Title: Equus caballus A0A5F5PJ00, Ig-like domain-containing protein

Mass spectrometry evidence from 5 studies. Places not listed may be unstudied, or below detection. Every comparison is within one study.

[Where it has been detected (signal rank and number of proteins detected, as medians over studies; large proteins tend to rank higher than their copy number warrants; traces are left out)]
right atrium [#260 of 3000 (1 study)]
left atrium [#310 of 3100 (1 study)]
deep digital flexor tendon [#430 of 3900 (1 study)]
common digital extensor tendon [#450 of 3800 (1 study)]
endometrium [#430 of 2000 (1 study)]
superficial digital flexor tendon [#680 of 4600 (1 study)]
left ventricle [#590 of 2700 (1 study)]
articular cartilage [#1100 of 3000 (1 study)]

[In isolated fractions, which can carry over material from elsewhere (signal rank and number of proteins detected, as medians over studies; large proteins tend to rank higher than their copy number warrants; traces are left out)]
blood plasma, depleted of abundant proteins [#100 of 930 (1 study)]